PF3D7_0705500, phosphoinositide 5-phosphatase, Plasmodium falciparum

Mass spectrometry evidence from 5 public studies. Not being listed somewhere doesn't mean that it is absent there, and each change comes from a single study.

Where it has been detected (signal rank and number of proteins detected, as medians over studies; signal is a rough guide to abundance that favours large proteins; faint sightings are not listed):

* cultured cells: #1500 of 3800 (2 studies, 1400 to 1500)
* gametocytes: #1600 of 4300 (1 study)
* cultured cells (Plasmodium falciparum with Homo sapiens): #1300 of 2600 (1 study)
* asexual blood stage (Plasmodium falciparum with Homo sapiens): #2600 of 5900 (1 study)

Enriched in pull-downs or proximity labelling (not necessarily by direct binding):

* streptavidin pull-downs from Plasmodium falciparum PfPhIL1-BirA-GFP blood-stage parasites vs streptavidin pull-downs from Plasmodium falciparum 3D7 blood-stage parasites | PhIL1-BirA-GFP with biotin vs wild-type 3D7 with biotin | 2.5× (n=2)